**Homo sapiens AQP5 (Aquaporin-5)**

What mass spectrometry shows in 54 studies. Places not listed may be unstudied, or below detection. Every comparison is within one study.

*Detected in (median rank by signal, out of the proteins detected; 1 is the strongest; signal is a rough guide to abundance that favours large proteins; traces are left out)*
tear fluid: rank 140 of 2700 (6 studies, 99 to 770)
sperm: rank 230 of 4000 (7 studies, 210 to 1200)
jejunal enteroids: rank 310 of 6700 (1 study)
colon organoids: rank 610 of 7500 (1 study)
lens: rank 240 of 880 (2 studies, 77 to 400)
enteroids: rank 680 of 6300 (1 study)
ocular surface: rank 370 of 1600 (1 study)
transplanted colon organoids: rank 780 of 6700 (1 study)
sweat: rank 300 of 920 (2 studies, 290 to 310)
anterior lens capsule: rank 790 of 5500 (1 study)
nasal epithelium ALI culture (Homo sapiens with Severe acute respiratory syndrome coronavirus 2): rank 1200 of 4300 (1 study)
alveoli: rank 680 of 1400 (1 study)
nasal epithelium ALI culture: rank 1200 of 4300 (1 study)
OVSAHO cells: rank 1400 of 5000 (1 study)
sputum: rank 740 of 1400 (2 studies, 670 to 820)
tear fluid and conjunctival cells: rank 660 of 1100 (1 study)
olfactory mucosa: rank 1200 of 3300 (1 study)
skin: rank 1400 of 4100 (4 studies, 280 to 2800)
honeycomb cyst airway: rank 1400 of 3500 (1 study)
bronchoalveolar lavage fluid: rank 1000 of 1800 (1 study)
small airway: rank 1200 of 2600 (1 study)
NUGC-4 cells: rank 1200 of 2300 (1 study)
epithelium overlying fibroblastic foci: rank 1200 of 2500 (1 study)
CaOV3 cells: rank 2200 of 5000 (1 study)
ovarian carcinoma: rank 2600 of 4400 (1 study)
melanoma: rank 3100 of 6100 (2 studies, 2800 to 3400)
HT-29 cells: rank 4100 of 9100 (3 studies, 2300 to 4900)
KM12 cells: rank 3500 of 6700 (1 study)
Calu-3 cells: rank 3800 of 7400 (2 studies, 3800 to 3900)
Calu-3 cells (Homo sapiens with Severe acute respiratory syndrome coronavirus 2): rank 4000 of 7500 (2 studies, 3700 to 4200)
ovarian tumor: rank 5400 of 8900 (1 study)
lung: rank 5900 of 8800 (1 study)

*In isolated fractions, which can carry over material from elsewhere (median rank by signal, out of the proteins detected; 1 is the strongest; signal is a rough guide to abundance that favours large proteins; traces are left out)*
lens, urea-insoluble fraction: rank 54 of 400 (1 study)
saliva, extracellular vesicles: rank 110 of 900 (2 studies, 48 to 180)
amniotic fluid, extracellular vesicles: rank 230 of 1900 (1 study)

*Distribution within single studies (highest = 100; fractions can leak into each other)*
OVSAHO cells 100, CaOV3 cells 57

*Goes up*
term vs second trimester gestation, in extracellular vesicles isolated from human amniotic fluid: 43-fold (n=6)

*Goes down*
differentiated cells vs stem cells, in differentiated epithelial cells of human colon organoids grown in vitro vs stem cells of human colon organoids grown in vitro: 6.5-fold (n=3)
goblet cells vs stem cells, in goblet cells of human colon organoids grown in vitro vs stem cells of human colon organoids grown in vitro: 1.6-fold (n=3)
apical-out suspension culture vs Matrigel culture, both in differentiation medium for 6 days, in human jejunal enteroids derived from adult stem cells: 4.4-fold (n=4)
100 nM CG-428 (6 h) vs DMSO, in human KM-12 colorectal cancer cells: 2.5-fold (n=3)
squamous cell carcinoma vs adenocarcinoma, in early-stage non-small cell lung cancer tumours: 1.6-fold (n=32)
large cell carcinoma vs adenocarcinoma, in early-stage non-small cell lung cancer tumours: 2.1-fold (n=22)
2 days after wounding vs 1 day after wounding, in full-thickness skin biopsies from leg wounds of healthy older adults: 2-fold (n=14)
7 days after wounding vs 1 day after wounding, in full-thickness skin biopsies from leg wounds of healthy older adults: 2.9-fold (n=14)

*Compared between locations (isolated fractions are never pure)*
fibroblastic foci vs IPF alveoli, in laser-capture microdissected formalin-fixed lung tissue from humans: 3.1-fold lower (n=12)
KURAMOCHI vs OVSAHO cells, in Homo sapiens: quantified only in OVSAHO (n=6)
KURAMOCHI vs CAOV3 cells, in Homo sapiens: quantified only in CAOV3 (n=6)
ductal organoids vs exocrine tissue, in Homo sapiens: quantified only in Ductal organoids (n=2)